Title: ffh (Signal recognition particle protein), Escherichia coli

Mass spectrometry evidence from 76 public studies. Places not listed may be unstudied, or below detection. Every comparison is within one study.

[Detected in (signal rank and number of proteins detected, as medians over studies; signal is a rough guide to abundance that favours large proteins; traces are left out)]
- cultured cells (Escherichia coli with Escherichia virus T7); rank 220 of 2700 (1 study)
- cultured cells; rank 410 of 1700 (64 studies, middle half 340 to 500)
- cultured cells (Escherichia coli with Piromyces finnis); rank 390 of 1600 (1 study)
- cultured cells (Escherichia coli with Eggerthella lenta); rank 370 of 1300 (1 study)
- cultured cells (Escherichia coli with Escherichia phage hildybeyeler); rank 660 of 2400 (1 study)
- biofilm; rank 640 of 2100 (2 studies, 610 to 680)
- adhered cells; rank 530 of 950 (1 study)
- SNU-C5 cells (Homo sapiens with Escherichia coli); rank 5300 of 9100 (1 study)

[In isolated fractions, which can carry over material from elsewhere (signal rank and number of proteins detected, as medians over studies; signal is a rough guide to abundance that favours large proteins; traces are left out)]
- cultured cells, membrane vesicles, gradient fraction 11; rank 69 of 1900 (1 study)
- cultured cells, membrane vesicles, gradient fraction 10; rank 55 of 1100 (1 study)
- cultured cells, membrane vesicles, gradient fraction 6; rank 75 of 2000 (1 study)
- cultured cells, membrane vesicles, gradient fraction 3; rank 70 of 1600 (1 study)
- cultured cells, membrane vesicles, gradient fraction 7; rank 78 of 2000 (1 study)
- cultured cells, membrane vesicles, gradient fraction 4; rank 79 of 2000 (1 study)
- cultured cells, membrane vesicles, gradient fraction 5; rank 81 of 2000 (1 study)
- cultured cells, membrane vesicles, gradient fraction 2; rank 51 of 760 (1 study)
- cultured cells, membranes; rank 86 of 2000 (1 study)
- cultured cells, membrane vesicles; rank 85 of 1500 (1 study)
- cultured cells, membrane vesicles, gradient fraction 8; rank 97 of 2000 (1 study)
- cultured cells, Tris/SDS-soluble fraction; rank 80 of 650 (1 study)
- cultured cells, OOPS interphase; rank 120 of 1100 (1 study)
- cultured cells, Tris/Triton X-100-soluble fraction; rank 160 of 820 (1 study)
- cultured cells, soluble high molecular weight fraction; rank 330 of 1800 (1 study)
- cultured cells, protein aggregates; rank 380 of 2400 (1 study)
- cultured cells, 40S particles; rank 260 of 1000 (1 study)
- cultured cells, 30S ribosomal particles; rank 260 of 1000 (1 study)
- cultured cells, 20S particles; rank 280 of 1100 (1 study)
- cultured cells, insoluble fraction; rank 440 of 1900 (1 study)

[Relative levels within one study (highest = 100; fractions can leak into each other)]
- fractions of cultured cells: Tris/SDS-soluble fraction 100, Tris/Triton X-100-soluble fraction 53, Tris-soluble fraction 4

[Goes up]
- 90 min outgrowth vs stationary phase (0 min) — Escherichia coli K-12 cells growing in LB — 2.7-fold (n=2)
- EPEC-0 infection (2 h) vs uninfected — human SNU-C5 colorectal cancer cells — 6.3-fold (n=2)
- EPEC-1 infection (2 h) vs uninfected — human SNU-C5 colorectal cancer cells — 33-fold (n=2)
- EPEC-2 infection (2 h) vs uninfected — human SNU-C5 colorectal cancer cells — 28-fold (n=2)
- EPEC-1 TirAA infection (2 h) vs uninfected — human SNU-C5 colorectal cancer cells — 39-fold (n=2)

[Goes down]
- RNase digestion vs no RNase — OOPS interphase (protein-RNA adducts) from UV-cross-linked Escherichia coli cells — 2.6-fold (n=4)

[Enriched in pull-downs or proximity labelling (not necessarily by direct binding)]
- phosphohistidine analog probe pull-down vs methyl control probe pull-down — photoaffinity probe streptavidin pull-downs from Escherichia coli K-12 lysate — 21-fold (n=3)

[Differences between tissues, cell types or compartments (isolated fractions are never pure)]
- Tris/Triton X-100-soluble fraction vs Tris-soluble fraction — Escherichia coli K-12 MG1655 cells grown in LB to early stationary phase — 17-fold higher (n=3)
- Tris/SDS-soluble fraction vs Tris-soluble fraction — Escherichia coli K-12 MG1655 cells grown in LB to early stationary phase — 22-fold higher (n=3)
- outer membrane vesicles vs parent whole bacteria — Escherichia coli cultured cells — 5.8-fold higher (n=3)